GH3.2 (Probable indole-3-acetic acid-amido synthetase GH3.2) in Oryza sativa [P0C0M2]

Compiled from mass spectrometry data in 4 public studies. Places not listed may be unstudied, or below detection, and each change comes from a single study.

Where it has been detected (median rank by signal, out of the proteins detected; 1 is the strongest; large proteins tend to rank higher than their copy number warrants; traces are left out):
* anther — rank 380 of 1700 (1 study)
* cultured cells — rank 1300 of 1900 (1 study)
* leaf — rank 3400 of 7700 (2 studies, 1700 to 5000)